FAP272 – Flagellar Associated Protein 272 similar to calmodulin___(1 of 1) PTHR23050//PTHR23050:SF190 - CALCIUM BINDING PROTEIN // SUBFAMILY NOT NAMED, Chlamydomonas reinhardtii

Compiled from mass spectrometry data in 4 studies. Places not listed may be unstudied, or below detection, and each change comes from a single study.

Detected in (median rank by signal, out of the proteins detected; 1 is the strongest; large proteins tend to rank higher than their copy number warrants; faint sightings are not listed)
- cultured cells; rank 1700 of 3200 (2 studies, 1600 to 1900)

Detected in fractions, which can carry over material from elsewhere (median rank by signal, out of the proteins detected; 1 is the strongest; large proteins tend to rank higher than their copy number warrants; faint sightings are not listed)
- flagella, membrane and matrix; rank 75 of 560 (1 study)
- cilia; rank 110 of 940 (1 study)